Rhizobium favelukesii Phosphoenolpyruvate carboxykinase (pckA) [W6RAP0]

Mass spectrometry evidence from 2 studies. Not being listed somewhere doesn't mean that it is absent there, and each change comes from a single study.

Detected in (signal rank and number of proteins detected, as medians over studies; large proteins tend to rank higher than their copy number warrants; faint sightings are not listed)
cultured cells — no. 43 of 3300 (1 study)

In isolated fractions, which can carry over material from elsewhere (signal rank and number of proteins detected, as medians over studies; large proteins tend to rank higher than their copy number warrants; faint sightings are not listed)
cultured cells, cytosol — no. 150 of 1800 (1 study)
cultured cells, culture medium — no. 220 of 1000 (1 study)
cultured cells, membranes — no. 720 of 2800 (1 study)